Title: pqqL (Probable zinc protease PqqL), Escherichia coli

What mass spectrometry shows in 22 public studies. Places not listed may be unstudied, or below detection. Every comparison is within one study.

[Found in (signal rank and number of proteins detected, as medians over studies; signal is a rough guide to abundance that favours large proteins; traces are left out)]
- cultured cells (Escherichia coli with Escherichia virus T7)  #1100 of 2700 (1 study)
- cultured cells  #1100 of 2100 (17 studies, middle half 910 to 1300)

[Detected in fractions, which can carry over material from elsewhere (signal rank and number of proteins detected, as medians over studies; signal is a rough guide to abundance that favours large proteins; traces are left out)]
- culture medium (Escherichia phage lambda with Escherichia coli)  #300 of 1500 (1 study)

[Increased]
- uropathogenic Escherichia coli CFT073 cells grown in MOPS glucose minimal medium | fur deletion vs wild type, anaerobic growth | 96× (n=3)
- uropathogenic Escherichia coli CFT073 cells grown in MOPS glucose minimal medium | fur ryhB double deletion vs wild type, anaerobic growth | 46× (n=3)
- uropathogenic Escherichia coli CFT073 cells grown in MOPS glucose minimal medium | fur ryhB double deletion vs wild type, aerobic growth | 9.5× (n=3)
- uropathogenic Escherichia coli CFT073 cells grown in MOPS glucose minimal medium | aerobic vs anaerobic growth, wild type | 3.8× (n=3); this study has 5 more such comparisons
- Escherichia coli K-12 MG1655 cells grown in Gutnick minimal medium and nitrogen-starved for 24 h | hfq deletion vs wild type | 2× (n=3)
- Escherichia coli BW25113 cells grown in Mueller Hinton broth, exponential phase | tolC ybjP double deletion vs wild type, exponential phase | 1.7× (n=3)
- Escherichia coli BW25113 cells grown in Mueller Hinton broth, stationary phase | tolC ybjP double deletion vs wild type, stationary phase | 1.5× (n=3)

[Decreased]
- Escherichia coli K-12 cells | editing-deficient IleRS vs wild-type IleRS, both with clpB deletion and valine added | 2.3× (n=4)
- Escherichia coli K-12 cells | editing-deficient IleRS vs wild-type IleRS, both with clpB deletion and norvaline added | 2.1× (n=4)
- Escherichia coli K-12 cells | valine added vs no addition, editing-deficient IleRS with clpB deletion | 1.9× (n=4)
- Escherichia coli K-12 cells | valine added vs no addition, editing-deficient IleRS | 2× (n=4)
- Escherichia coli ATCC 25922 grown to early stationary phase in Mueller-Hinton broth | nitroxoline-resistant mutant M1 vs wild type | 4.6× (n=4)
- Escherichia coli ATCC 25922 grown to early stationary phase in Mueller-Hinton broth | nitroxoline-resistant mutant M10 vs wild type | 2.6× (n=4)
- Escherichia coli ATCC 25922 cells grown in LB to early stationary phase | corramycin (0.125x MIC) vs DMSO | 1.8× (n=4)
- Escherichia coli BW25113 cells grown in M9 minimal medium | glucose plus casamino acids vs glucose only, argR deletion | quantified only in argR glucose (n=3)
- Escherichia coli cells grown in M9 minimal medium | glucose plus casamino acids vs glucose only, strain LY177 | 6.5× (n=3)

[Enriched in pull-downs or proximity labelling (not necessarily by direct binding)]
- streptavidin pull-downs from wild-type Escherichia coli cell lysate | Ap3A photoaffinity probe with UV vs beads only | quantified only in Ap3A probe (n=3)
- streptavidin pull-downs from wild-type Escherichia coli cell lysate | Ap3A photoaffinity probe vs control compound con-1 | quantified only in Ap3A probe (n=3)
- streptavidin pull-downs from wild-type Escherichia coli cell lysate | Ap3A photoaffinity probe with UV vs without UV | quantified only in Ap3A probe (n=3)

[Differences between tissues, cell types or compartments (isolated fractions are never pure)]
- Escherichia coli cultured cells | outer membrane vesicles vs parent whole bacteria | 13× higher (n=3)